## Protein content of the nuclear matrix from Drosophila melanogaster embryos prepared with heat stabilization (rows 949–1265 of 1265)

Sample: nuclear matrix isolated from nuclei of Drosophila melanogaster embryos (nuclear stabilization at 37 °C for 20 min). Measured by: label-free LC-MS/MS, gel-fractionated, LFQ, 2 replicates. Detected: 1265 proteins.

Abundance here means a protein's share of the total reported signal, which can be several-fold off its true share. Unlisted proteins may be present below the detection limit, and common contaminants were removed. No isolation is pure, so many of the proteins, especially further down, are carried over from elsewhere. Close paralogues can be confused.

- CG9776, Zinc finger matrin-type protein CG9776 [Q9V468]  35 ppm, found in 1 of 2
- Src64B, Tyrosine-protein kinase Src64B [P00528]  35 ppm
- NELF-B, Negative elongation factor B [Q9Y113]  35 ppm
- ATPCL, ATP-citrate synthase [E2QCF1]  35 ppm
- Dip2, Dorsal interacting protein 2 [Q9VN42]  35 ppm, found in 1 of 2
- FBgn 32517, Uncharacterized protein [Q9VJY7]  35 ppm
- scaf6, LD21442p [Q59E33]  34 ppm
- Dmel\CG12768, FI03846p [Q9VNP4]  34 ppm
- shv, DnaJ homolog shv [Q9VPQ2]  34 ppm, found in 1 of 2
- Dmel\CG10465, RE57120p [Q7JZ62]  34 ppm, found in 1 of 2
- bab2, Protein bric-a-brac 2 [Q9W0K4]  33 ppm
- pall, FI06792p [Q9VT01]  33 ppm
- Tip60, Histone acetyltransferase Tip60 [Q960X4]  33 ppm
- alpha-Cat, Catenin alpha [P35220]  33 ppm, found in 1 of 2
- Pof, Protein painting of fourth [Q9W123]  33 ppm, found in 1 of 2
- Cdep, Chondrocyte-derived ezrin-like domain containing protein ortholog, isoform G [A8JQT5]  33 ppm
- l(2)01289, Lethal (2) 01289, isoform J [E1JGY5]  33 ppm
- Mfap1, Microfibrillar-associated protein 1 [Q9W062]  33 ppm
- Chrac-16, Chromatin accessibility complex 16kD protein [Q9V452]  32 ppm, found in 1 of 2
- CG6550, Threonylcarbamoyladenosine tRNA methylthiotransferase [Q7K4W1]  32 ppm
- CG8950, CG8950, isoform A [Q7JVW5]  32 ppm
- CG7477, RE59232p [Q9VEG8]  32 ppm, found in 1 of 2
- eRF1, Eukaryotic peptide chain release factor subunit 1 [Q9VPH7]  32 ppm
- Phb1, Prohibitin 1 [P24156]  32 ppm, found in 1 of 2
- Psc, Polycomb group protein Psc [P35820]  31 ppm
- ewg, DNA-binding protein Ewg [Q24312]  31 ppm
- CG32772, Uncharacterized protein, isoform D [X2JIB5]  31 ppm, found in 1 of 2
- Psf3, DNA replication complex GINS protein PSF3 [Q9W2V7]  30 ppm, found in 1 of 2
- rno, PHD finger protein rhinoceros [Q7YZH1]  30 ppm
- gammaCOP, Coatomer subunit gamma [Q8I0G5]  30 ppm
- Pitslre, Serine/threonine-protein kinase PITSLRE [Q9VPC0]  30 ppm, found in 1 of 2
- Prosbeta7, Proteasome subunit beta type-4 [Q9VNA5]  30 ppm, found in 1 of 2
- Chrac-14, DNA polymerase epsilon subunit 3 [Q9V444]  30 ppm, found in 1 of 2
- CG32164, Artemis, isoform A [Q9VV82]  30 ppm
- CG5098, Uncharacterized protein CG5098 [Q6AWG9]  30 ppm, found in 1 of 2
- AspRS-m, Aspartyl-tRNA synthetase, mitochondrial, isoform A [Q9VJH2]  29 ppm
- Dis3l2, Dis3 like 3'-5' exoribonuclease 2, isoform A [Q9W0T7]  29 ppm
- SDS3, FI07430p [Q9VWG2]  29 ppm, found in 1 of 2
- Aats-ile, Isoleucyl-tRNA synthetase, isoform A [Q8MSW0]  29 ppm
- CG13097, U3 small nucleolar ribonucleoprotein protein MPP10 [Q9VLK1]  29 ppm
- tea, Protein telomere ends associated [E1JH25]  29 ppm
- Dmel\CG3847, LD24968p [Q9W403]  29 ppm, found in 1 of 2
- Sac1, Phosphatidylinositol-3-phosphatase SAC1 [Q9W0I6]  28 ppm, found in 1 of 2
- slmb, LD08669p [Q9VDE3]  28 ppm, found in 1 of 2
- Ncoa6, Nuclear receptor coactivator 6, isoform C [Q9VMS2]  28 ppm, found in 1 of 2
- l(2)37Cd, Lethal (2) 37Cd [Q9VIZ2]  28 ppm, found in 1 of 2
- XNP, Transcriptional regulator ATRX homolog [Q9GQN5]  28 ppm, found in 1 of 2
- Dmel\CG42516, LD18062p1 [E1JH07]  28 ppm, found in 1 of 2
- Cdk7, Cyclin-dependent kinase 7 [Q24216]  28 ppm
- CG6724, Ribosome biogenesis protein WDR12 homolog [Q9VKQ3]  28 ppm, found in 1 of 2
- Prosalpha6, Proteasome subunit alpha type-1 [P12881]  28 ppm, found in 1 of 2
- CAP, CAP, isoform B [A1Z871]  27 ppm, found in 1 of 2
- hts, Protein hu-li tai shao [Q02645]  27 ppm
- Kdm4A, Probable lysine-specific demethylase 4A [Q9V333]  27 ppm, found in 1 of 2
- hrg, Poly(A) polymerase [Q9N6D7]  27 ppm
- SC35, LD32469p [Q9V3T8]  27 ppm, found in 1 of 2
- ptip, PAX transcription activation domain interacting protein [Q9VUB7]  27 ppm, found in 1 of 2
- Dmel\CG10494, phosphoribosylaminoimidazolesuccinocarboxamide synthase [Q95TZ0]  26 ppm
- BtbVII, BTB-protein-VII, isoform A [Q960S0]  26 ppm, found in 1 of 2
- Nelf-A, Negative elongation factor A [Q86NP2]  26 ppm
- eIF3g1, Eukaryotic translation initiation factor 3 subunit G-1 [Q9W4X7]  26 ppm, found in 1 of 2
- Unc-115b, Unc-115b, isoform B [Q8INN5]  26 ppm
- RpS15Ab, Small ribosomal subunit protein uS8B [Q7KR04]  26 ppm, found in 1 of 2
- Dmel\CG10979, LD10772p [Q9VNI5]  26 ppm, found in 1 of 2
- Zif, LD25151p [Q9VI24]  26 ppm, found in 1 of 2
- Ald1, Fructose-bisphosphate aldolase [P07764]  26 ppm, found in 1 of 2
- Xpd, Xeroderma pigmentosum D ortholog [Q7KVP9]  26 ppm, found in 1 of 2
- ash1, Histone-lysine N-methyltransferase ash1 [Q9VW15]  25 ppm, found in 1 of 2
- mei-41, Serine/threonine-protein kinase ATR [Q9VXG8]  25 ppm
- Prosalpha1, Proteasome subunit alpha type-6 [Q9XZJ4]  25 ppm, found in 1 of 2
- EloC, Elongin C, isoform A [Q7JWD6]  25 ppm, found in 1 of 2
- ptch, 28S rRNA (uridine-N(3))-methyltransferase [A1Z830]  25 ppm
- PolD1, DNA polymerase delta catalytic subunit [P54358]  25 ppm
- UQCR-C2, AT02348p [Q9VV75]  25 ppm, found in 1 of 2
- l(1)10Bb, Protein BUD31 homolog [O97454]  24 ppm, found in 1 of 2
- 11723, LD29420p [Q9VQ77]  24 ppm, found in 1 of 2
- CG9775, CG9775, isoform A [Q9VN39]  24 ppm, found in 1 of 2
- asf1, Histone chaperone asf1 [Q9V464]  24 ppm, found in 1 of 2
- CSN6, COP9 signalosome complex subunit 6 [Q9VCY3]  24 ppm, found in 1 of 2
- CG7379, Inhibitor of growth protein [Q9VEF5]  24 ppm, found in 1 of 2
- Su(var)3-3, Possible lysine-specific histone demethylase 1 [Q9VW97]  24 ppm, found in 1 of 2
- cg9346, U2 snRNP-associated SURP motif-containing protein [Q9W2N6]  23 ppm, found in 1 of 2
- GATAd, FI19405p1 [Q9VKZ0]  23 ppm, found in 1 of 2
- CG30428, Regulatory protein zeste [Q8MLN2]  23 ppm, found in 1 of 2
- Saf6, SAGA factor-like TAF6 [Q9VPT4]  23 ppm, found in 1 of 2
- kuk, Kugelkern, isoform A [Q8SX89]  23 ppm, found in 1 of 2
- CG9095, CG9095, isoform A [Q9VXX7]  23 ppm
- CG7208, CG7208, isoform B [Q7KSE0]  23 ppm, found in 1 of 2
- CG8963, CG8963, isoform E [A0A0B4K891]  23 ppm
- Dmel\CG12301, LD31322p [Q9VUR2]  23 ppm, found in 1 of 2
- Not1, Not1, isoform E [A8DY82]  22 ppm
- Rpn2, 26S proteasome non-ATPase regulatory subunit 1 [Q9V3P6]  22 ppm, found in 1 of 2
- RanBPM, Ran-binding proteins 9/10 homolog [Q4Z8K6]  22 ppm, found in 1 of 2
- MED26, Mediator of RNA polymerase II transcription subunit 26 [Q9V4F9]  22 ppm, found in 1 of 2
- Veneno, Veneno [Q9VHR5]  22 ppm, found in 1 of 2
- Hat1, CG2051, isoform A [Q0KIB3]  22 ppm, found in 1 of 2
- Csl4, Csl4 [Q9VKJ4]  22 ppm, found in 1 of 2
- nod, Kinesin-like protein Nod [P18105]  22 ppm, found in 1 of 2
- hyd, E3 ubiquitin-protein ligase hyd [P51592]  21 ppm
- Es2, Splicing factor ESS-2 homolog [O44424]  21 ppm, found in 1 of 2
- Bub3, Bub3, isoform A [Q9VAJ2]  21 ppm, found in 1 of 2
- Hel89B, Helicase 89B, isoform B [Q9VF02]  21 ppm
- CG1622-RA, CG1622, isoform A [Q9VYE9]  21 ppm
- Mcad, Medium-chain specific acyl-CoA dehydrogenase, mitochondrial [Q9VSA3]  21 ppm, found in 1 of 2
- CG3689, CG3689, isoform B [Q9VSY2]  21 ppm
- CG11247, Uncharacterized protein, isoform D [M9PD91]  21 ppm, found in 1 of 2
- bys, Bystin [P51406]  21 ppm
- Swim, RE01730p [Q7JWQ7]  20 ppm, found in 1 of 2
- CG12288, RRM domain-containing protein [Q9VJG2]  20 ppm, found in 1 of 2
- AGBE, 1,4-Alpha-Glucan branching enzyme [A1Z992]  20 ppm, found in 1 of 2
- CG17078-RA, Uncharacterized protein, isoform D [M9PAY6]  20 ppm, found in 1 of 2
- Dmel\CG8388, IP14661p [Q4V5A5]  20 ppm, found in 1 of 2
- Bx42, Puff-specific protein Bx42 [P39736]  20 ppm, found in 1 of 2
- jar, Myosin heavy chain 95F [Q01989]  20 ppm, found in 1 of 2
- G9a, G9a, isoform A [Q95RU8]  20 ppm, found in 1 of 2
- CG7504, CG7504, isoform C [Q9VSE1]  19 ppm, found in 1 of 2
- Srp68, Signal recognition particle subunit SRP68 [Q9VSS2]  19 ppm
- CG14995-RC, Uncharacterized protein, isoform D [Q8IRC2]  19 ppm
- Prim1, DNA primase small subunit [Q24317]  19 ppm
- CG42588, Uncharacterized protein, isoform B [M9MSL0]  19 ppm, found in 1 of 2
- Prim2, DNA primase large subunit [Q9VPH2]  19 ppm, found in 1 of 2
- eIF3c, Eukaryotic translation initiation factor 3 subunit C [A1ZAX1]  19 ppm, found in 1 of 2
- Arp5, Actin-related protein 5 [Q9VEC3]  19 ppm, found in 1 of 2
- CG32176, Uncharacterized protein [Q9VVG9]  19 ppm, found in 1 of 2
- Rac2, Ras-related protein Rac2 [P48554]  19 ppm, found in 1 of 2
- Cpr, NADPH--cytochrome P450 reductase [Q27597]  19 ppm, found in 1 of 2
- CG3364, GH17623p [Q7K332]  19 ppm, found in 1 of 2
- Dmel\CG9330, ATP-binding cassette sub-family F member 3 [Q9VW13]  19 ppm
- Rap2l, small monomeric GTPase [O96692]  18 ppm, found in 1 of 2
- CG13151, PiggyBac transposable element-derived protein domain-containing protein [A1Z917]  18 ppm, found in 1 of 2
- Kdm3, Lysine-specific demethylase 3 [Q9VHC5]  18 ppm, found in 1 of 2
- alien, COP9 signalosome complex subunit 2 [Q94899]  18 ppm, found in 1 of 2
- chm, Histone acetyltransferase [Q9VM15]  18 ppm, found in 1 of 2
- Prosalpha5, Proteasome subunit alpha type-5 [Q95083]  18 ppm, found in 1 of 2
- Dmel\CG13001, RE69682p [Q9VX94]  18 ppm, found in 1 of 2
- Ranbp16, Ran-binding protein 16 [Q9GQN0]  18 ppm
- Scsalpha1, Succinate--CoA ligase [ADP/GDP-forming] subunit alpha, mitochondrial [Q94522]  18 ppm, found in 1 of 2
- Set8, Histone-lysine N-methyltransferase Set8 [Q9VFK6]  18 ppm, found in 1 of 2
- Vha68-2, V-type proton ATPase catalytic subunit A isoform 2 [Q27331]  18 ppm, found in 1 of 2
- S-Lap4, Cytosol aminopeptidase [Q95R35]  18 ppm, found in 1 of 2
- CG14803, Protein MMS22-like [O46089]  18 ppm
- Kr-h2, Krueppel homolog 2 [Q9V447]  17 ppm, found in 1 of 2
- Dmel\CG7878, RNA helicase [Q7K4L8]  17 ppm, found in 1 of 2
- Rrp46, FI06805p [Q9VGZ2]  17 ppm, found in 1 of 2
- Clp, Cleavage and polyadenylation specificity factor subunit 4 [Q9VPT8]  17 ppm, found in 1 of 2
- Dmel\CG6654, GH09339p [Q9VFB9]  17 ppm, found in 1 of 2
- ebd2, Earthbound 2, isoform A [Q9VP44]  17 ppm, found in 1 of 2
- Phs, FI01202p [Q9VUS0]  17 ppm, found in 1 of 2
- S-Lap7, Cytosol aminopeptidase [Q500X4]  17 ppm, found in 1 of 2
- spen, Protein split ends [Q8SX83]  17 ppm, found in 1 of 2
- Cul2, Cullin 2, isoform A [Q9V9R2]  17 ppm, found in 1 of 2
- CG10576, Uncharacterized protein, isoform A [Q9VRP2]  17 ppm, found in 1 of 2
- Dbp45A, Probable ATP-dependent RNA helicase Dbp45A [Q07886]  16 ppm, found in 1 of 2
- Hira, Protein HIRA homolog [O17468]  16 ppm, found in 1 of 2
- Mlf, Myeloid leukemia factor [Q9NKV0]  16 ppm, found in 1 of 2
- Sce, E3 ubiquitin-protein ligase RING1 [Q9VB08]  16 ppm, found in 1 of 2
- Mau2, MAU2 chromatid cohesion factor homolog [Q9VFC0]  16 ppm, found in 1 of 2
- mri, Mrityu, isoform E [X2J8G3]  16 ppm, found in 1 of 2
- CG17209, DNA-directed RNA polymerase subunit [A8JUY3]  16 ppm
- Mdh1, Malate dehydrogenase [Q9VKX2]  15 ppm, found in 1 of 2
- mute, Muscle wasted, isoform C [A8DYH1]  15 ppm, found in 1 of 2
- Prp5, Probable ATP-dependent RNA helicase DDX46 [Q9VXW2]  15 ppm
- crol, Crooked legs, isoform D [Q8MRK4]  15 ppm, found in 1 of 2
- Dmel\CG9752, Queuosine 5'-phosphate N-glycosylase/hydrolase [Q9W2I2]  15 ppm, found in 1 of 2
- Dbp73D, Probable ATP-dependent RNA helicase Dbp73D [P26802]  15 ppm
- Atxn7, Ataxin-7 [Q9VQB6]  15 ppm, found in 1 of 2
- Xe7, Xe7, isoform D [Q9VNG4]  15 ppm, found in 1 of 2
- Ipo9, Importin-9 [Q9VGP4]  15 ppm
- fau, Protein anoxia up-regulated [C0HK95]  15 ppm, found in 1 of 2
- Fkbp59, FK506-binding protein 59 [Q9VL78]  15 ppm, found in 1 of 2
- Usp5, Ubiquitinyl hydrolase 1 [Q9VZU7]  15 ppm, found in 1 of 2
- CG42232, Titin [B7Z0I8]  15 ppm
- Rpn12, 26S proteasome regulatory complex subunit p30 [Q9V436]  15 ppm, found in 1 of 2
- anon-63BC-T3, LD47616p [Q960J7]  15 ppm, found in 1 of 2
- Cdk8, Cyclin-dependent kinase 8 [Q9VT57]  15 ppm, found in 1 of 2
- Fanci, Fanconi anemia group I protein homolog [A1Z7L1]  15 ppm, found in 1 of 2
- Drp1, Dynamin related protein 1, isoform A [Q9VQE0]  15 ppm, found in 1 of 2
- egg, Histone-lysine N-methyltransferase eggless [Q32KD2]  14 ppm, found in 1 of 2
- ck, Myosin-VIIa [Q9V3Z6]  14 ppm
- Rat1, 5'-3' exoribonuclease 2 homolog [Q9VM71]  14 ppm, found in 1 of 2
- dwg, Deformed wings [Q9W4V9]  14 ppm, found in 1 of 2
- Dmel\CG12321, Proteasome assembly chaperone 2 [Q9VEC2]  14 ppm, found in 1 of 2
- BCAS2, BCAS2 ortholog [Q9VAY6]  14 ppm, found in 1 of 2
- achi, Achintya, isoform A [Q7JR08]  14 ppm, found in 1 of 2
- Rpn3, Probable 26S proteasome non-ATPase regulatory subunit 3 [P25161]  14 ppm, found in 1 of 2
- Dmel\CG12316, GH22749p [Q9VUL6]  14 ppm, found in 1 of 2
- Aats-thr, Threonyl-tRNA synthetase, isoform B [Q8IP94]  13 ppm, found in 1 of 2
- CG8003, CG8003, isoform A [Q9VTB0]  13 ppm, found in 1 of 2
- RpLP1, Large ribosomal subunit protein P1 [P08570]  13 ppm, found in 1 of 2
- lds, Transcription termination factor 2 [P34739]  13 ppm, found in 1 of 2
- EG:39E1.2, Protein KTI12 homolog [O46079]  13 ppm, found in 1 of 2
- Snp, 3'-5' exonuclease Snipper [Q95RQ4]  13 ppm, found in 1 of 2
- eIF2B-delta, eIF2B-delta, isoform B [Q0E8X6]  13 ppm, found in 1 of 2
- ebi, F-box-like/WD repeat-containing protein ebi [Q95RJ9]  13 ppm, found in 1 of 2
- TBCB, Tubulin-binding cofactor B [A1ZBM2]  13 ppm, found in 1 of 2
- Flo2, Flotillin-2 [O61492]  13 ppm, found in 1 of 2
- trem, Trade embargo [Q9VDQ4]  13 ppm, found in 1 of 2
- beta-PheRS, Phenylalanine--tRNA ligase beta subunit [Q9VCA5]  13 ppm, found in 1 of 2
- chb, CLIP-associating protein [Q9NBD7]  13 ppm
- Rpn8, 26S proteasome non-ATPase regulatory subunit 7 [P26270]  12 ppm, found in 1 of 2
- Dcps, m7GpppX diphosphatase [Q9VNH5]  12 ppm, found in 1 of 2
- Panx, Protein panoramix [Q9W2H9]  12 ppm, found in 1 of 2
- Smu1, WD40 repeat-containing protein SMU1 [Q9VE18]  12 ppm, found in 1 of 2
- BcDNA.GH08385, BcDNA.GH08385 [Q9Y124]  12 ppm, found in 1 of 2
- CG7546, CG7546, isoform B [Q9VS83]  12 ppm, found in 1 of 2
- Dmel\CG12253, LD32974p [Q9VKM0]  12 ppm, found in 1 of 2
- Dmel\CG11788, Sister chromatid cohesion protein DCC1 [Q4V3Z5]  12 ppm, found in 1 of 2
- RnrL, Ribonucleoside-diphosphate reductase large subunit [P48591]  12 ppm, found in 1 of 2
- cpa, F-actin-capping protein subunit alpha [Q9W2N0]  12 ppm, found in 1 of 2
- Dmel\CG5726, RE28271p [Q7JRH5]  12 ppm, found in 1 of 2
- CG2004, CG2004, isoform A [Q9W3C3]  12 ppm, found in 1 of 2
- CG7376, CG7376, isoform A [Q9VRV2]  12 ppm, found in 1 of 2
- Mys45A, Protein SDA1 homolog [Q7KKH3]  11 ppm
- Dmel\CG3061, RH07106p [Q9VFP0]  11 ppm, found in 1 of 2
- CG7692, CG7692, isoform C [X2JD11]  11 ppm, found in 1 of 2
- Dmel\CG14650, LD26442p [Q9VN28]  11 ppm, found in 1 of 2
- Klp67A, Kinesin-like protein at 67A, isoform B [M9PF35]  11 ppm, found in 1 of 2
- pav, Kinesin-like protein [Q9VZF5]  11 ppm, found in 1 of 2
- dy, Dusky [Q9VYU7]  11 ppm, found in 1 of 2
- AGO2, Protein argonaute-2 [Q9VUQ5]  11 ppm, found in 1 of 2
- Dph5 [Q9VCY2]  11 ppm, found in 1 of 2
- larp, La-related protein 1 [Q9VAW5]  11 ppm, found in 1 of 2
- Ced-12, Ced-12 [Q9VKB2]  11 ppm, found in 1 of 2
- beta'COP, Coatomer subunit beta' [O62621]  11 ppm, found in 1 of 2
- kst, Karst, isoform A [Q9VZQ3]  11 ppm, found in 1 of 2
- lok, Ovarian-specific serine/threonine-protein kinase Lok [O61267]  11 ppm, found in 1 of 2
- Dmel\CG18011, LD39136p [Q7K1V0]  11 ppm, found in 1 of 2
- Scm, Polycomb protein Scm [Q9VHA0]  10 ppm, found in 1 of 2
- Nsf2, Vesicle-fusing ATPase 2 [P54351]  10 ppm, found in 1 of 2
- Msp300, Muscle-specific protein 300 kDa [M9MRD1]  10 ppm, found in 1 of 2
- Sf3b2, CG3605, isoform A [Q9VQK7]  10 ppm, found in 1 of 2
- Nat1, NAT1 ortholog, isoform A [Q9VWI2]  10 ppm, found in 1 of 2
- Daxx, Daxx-like protein [Q9VMD0]  10 ppm, found in 1 of 2
- Cpsf6, Cleavage and polyadenylation specificity factor subunit 6 [Q9VSH4]  10 ppm, found in 1 of 2
- GstO2, Glutathione S transferase O2, isoform B [Q9VSL4]  10 ppm, found in 1 of 2
- Aats-val, Valyl-tRNA synthetase, isoform A [Q0E993]  9.7 ppm, found in 1 of 2
- U2af50, Splicing factor U2AF 50 kDa subunit [Q24562]  9.7 ppm, found in 1 of 2
- Lon, Lon protease homolog, mitochondrial [Q7KUT2]  9.6 ppm, found in 1 of 2
- a6, Protein a6 [O46341]  9.6 ppm, found in 1 of 2
- tef, Protein teflon [Q7K4M4]  9.4 ppm, found in 1 of 2
- Ppn, Papilin [Q868Z9]  9.3 ppm, found in 1 of 2
- Dmel\CG13895, FI01820p [Q9W0N4]  9.3 ppm, found in 1 of 2
- Tmem131, Transmembrane protein 131 homolog [Q9V7H4]  9.2 ppm, found in 1 of 2
- pch2, LD24646p [Q8SX76]  9.1 ppm, found in 1 of 2
- Myb, Myb protein [P04197]  8.8 ppm, found in 1 of 2
- zfh2, Zinc finger protein 2 [P28167]  8.7 ppm, found in 1 of 2
- Sar1, small monomeric GTPase [Q9VD29]  8.6 ppm, found in 1 of 2
- sub, Kinesin-like protein subito [Q9V877]  8.5 ppm, found in 1 of 2
- CG14657, Uncharacterized protein, isoform D [A0A0B4KF79]  8.2 ppm, found in 1 of 2
- mRNA-cap, mRNA-capping enzyme [Q9VY44]  8.2 ppm, found in 1 of 2
- Pcl, Polycomb protein Pcl [Q24459]  8 ppm, found in 1 of 2
- AP-1-2beta, AP complex subunit beta [Q24253]  7.9 ppm, found in 1 of 2
- PolA1, DNA polymerase alpha catalytic subunit [P26019]  7.8 ppm, found in 1 of 2
- LanA, Laminin subunit alpha [Q00174]  7.7 ppm, found in 1 of 2
- sws, Neuropathy target esterase sws [Q9U969]  7.6 ppm, found in 1 of 2
- TrpRS, Tryptophan--tRNA ligase, cytoplasmic [Q0KI98]  7.5 ppm, found in 1 of 2
- CG3394, CG3394, isoform B [Q9W185]  7.4 ppm, found in 1 of 2
- BcDNA:RE11532, RE11532p [Q9VZ02]  7.4 ppm, found in 1 of 2
- CG9004, Nucleolar MIF4G domain-containing protein 1 homolog [Q9W020]  7.4 ppm, found in 1 of 2
- CG6621, Tetratricopeptide repeat protein 14 homolog [Q9VGU5]  7.3 ppm, found in 1 of 2
- CG7987, CG7987, isoform A [Q29R10]  7.3 ppm, found in 1 of 2
- Zasp52, PDZ and LIM domain protein Zasp [A1ZA47]  7.1 ppm, found in 1 of 2
- Smr, Smrter, isoform D [Q9VYK0]  6.9 ppm, found in 1 of 2
- CG6175, CG6175, isoform B [Q9VTH5]  6.9 ppm, found in 1 of 2
- sti, Protein kinase C [Q9VTY8]  6.9 ppm, found in 1 of 2
- frac, Faulty attraction, isoform F [M9PHP7]  6.5 ppm, found in 1 of 2
- Hmt4-20, Histone-lysine N-methyltransferase Suv4-20 [Q9W5E0]  6.2 ppm, found in 1 of 2
- Eip63E, Ecdysone-induced protein 63E, isoform H [Q7KM04]  6.2 ppm, found in 1 of 2
- CG9934, CG9934, isoform A [Q9VK44]  6.2 ppm, found in 1 of 2
- rt, Protein O-mannosyltransferase 1 [Q9VTK2]  6 ppm, found in 1 of 2
- CG5554, CG5554, isoform A [Q9W1I7]  5.9 ppm, found in 1 of 2
- Rtc1, Probable RNA 3'-terminal phosphate cyclase-like protein [P56175]  5.8 ppm, found in 1 of 2
- spoon, GM14014p [Q9W4C4]  5.8 ppm, found in 1 of 2
- sgg, Protein kinase shaggy [P18431]  5.7 ppm, found in 1 of 2
- Mtch, LD43650p [Q9V3Y4]  5.7 ppm, found in 1 of 2
- SdhB, Succinate dehydrogenase [ubiquinone] iron-sulfur subunit, mitochondrial [P21914]  5.6 ppm, found in 1 of 2
- Zn72D, Zinc-finger protein at 72D, isoform B [Q86BI3]  5.4 ppm, found in 1 of 2
- CG4613, CG4613, isoform B [Q9VUF0]  5.4 ppm, found in 1 of 2
- Dis3, Dis3, isoform A [Q9VC93]  5.3 ppm, found in 1 of 2
- spn-E, Probable ATP-dependent RNA helicase spindle-E [Q9VF26]  5.2 ppm, found in 1 of 2
- Khc, Kinesin heavy chain [P17210]  5.1 ppm, found in 1 of 2
- Dmel\CG11030, FI04466p [Q9VMM7]  5 ppm, found in 1 of 2
- CycH, Cyclin H [O76513]  5 ppm, found in 1 of 2
- Dmel\CG7728, LD38375p [Q9VVC9]  5 ppm, found in 1 of 2
- pros, Homeobox protein prospero [P29617]  4.9 ppm, found in 1 of 2
- RyR, Ryanodine receptor [Q24498]  4.9 ppm, found in 1 of 2
- CycB3, G2/mitotic-specific cyclin-B3 [Q9I7I0]  4.7 ppm, found in 1 of 2
- spg, Sponge, isoform D [B7Z0R2]  4.6 ppm, found in 1 of 2
- Pgi, Glucose-6-phosphate isomerase [P52029]  4.6 ppm, found in 1 of 2
- Tnpo, Transportin-1 [Q9VRV8]  4.5 ppm, found in 1 of 2
- Ns3, Large subunit GTPase 1 homolog [Q9W590]  4.4 ppm, found in 1 of 2
- CG7006, 60S ribosome subunit biogenesis protein NIP7 homolog [Q9VC28]  4.4 ppm, found in 1 of 2
- CG8184, CG8184, isoform G [X2JF83]  4.3 ppm, found in 1 of 2
- SCAR, Wiskott-Aldrich syndrome protein family member [Q9VKM2]  4.3 ppm, found in 1 of 2
- ago, F-box/WD repeat-containing protein 7 [Q9VZF4]  4.2 ppm, found in 1 of 2
- CG32767, Uncharacterized protein, isoform G [M9PGP7]  4.1 ppm, found in 1 of 2
- IRSp53, Insulin receptor substrate 53 kDa, isoform A [Q8IQE6]  4.1 ppm, found in 1 of 2
- loopin-1, Cytosol aminopeptidase [Q7K2S9]  4 ppm, found in 1 of 2
- Hsp23, Heat shock protein 23 [P02516]  3.8 ppm, found in 1 of 2
- cher, Filamin-A [Q9VEN1]  3.7 ppm, found in 1 of 2
- Rrp4, Rrp4, isoform A [Q9W1M9]  3.6 ppm, found in 1 of 2
- raskol, Ras GTPase-activating protein raskol [Q8T498]  3.5 ppm, found in 1 of 2
- Grip75, Gamma-tubulin complex component 4 homolog [Q9VKU7]  3.5 ppm, found in 1 of 2
- Atpalpha, Sodium/potassium-transporting ATPase subunit alpha [P13607]  3.4 ppm, found in 1 of 2
- Strn-Mlck, Stretchin-Mlck, isoform T [A0A0B4JD82]  3.3 ppm, found in 1 of 2
- pan, Protein pangolin, isoforms A/H/I/S [P91943]  3.1 ppm, found in 1 of 2
- shi, Dynamin [P27619]  2.7 ppm, found in 1 of 2
- Piezo, Piezo-type mechanosensitive ion channel component [M9PCC7]  2.4 ppm, found in 1 of 2
- CG3436, CG3436, isoform A [Q9VPL0]  2.3 ppm, found in 1 of 2
- bsk/p38a, Stress-activated protein kinase JNK [P92208]  2.1 ppm, found in 1 of 2
- Ire1, Inositol-requiring enzyme-1 [A8JR46]  2.1 ppm, found in 1 of 2
- Ing5, Inhibitor of growth protein 5 [Q9VJY8]  1.8 ppm, found in 1 of 2
- Fancd2, Fanconi anemia group D2 protein homolog [Q8MYL1]  1.7 ppm, found in 1 of 2
- Dip-B, Dipeptidase B, isoform A [Q9VFQ9]  1.1 ppm, found in 1 of 2
- Vps4, vesicle-fusing ATPase [Q9Y162]  0.99 ppm, found in 1 of 2
- CG5028-RC, CG5028, isoform C [A8JRB8]  0.78 ppm, found in 1 of 2
- mTor, Serine/threonine-protein kinase mTor [Q9VK45]  0.56 ppm, found in 1 of 2